# Gallus gallus STEAP3 Uncharacterized protein

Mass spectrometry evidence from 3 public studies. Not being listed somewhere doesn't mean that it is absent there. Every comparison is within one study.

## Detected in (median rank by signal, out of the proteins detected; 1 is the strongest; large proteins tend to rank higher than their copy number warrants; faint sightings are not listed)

liver — rank 1800 of 5300 (1 study)
chondrogenic micromass culture — rank 2600 of 5900 (1 study)

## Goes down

day 15 vs day 1 of chondrogenic culture [chondrogenic micromass cultures from chicken embryonic limb bud chondroprogenitor cells]: 2.7-fold (n=3)
day 6 vs day 1 of chondrogenic culture [chondrogenic micromass cultures from chicken embryonic limb bud chondroprogenitor cells]: 2.3-fold (n=3)

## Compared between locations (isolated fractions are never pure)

migrasomes (collagen) vs cell body [Gallus gallus embryo cells]: 2.9-fold higher (n=3)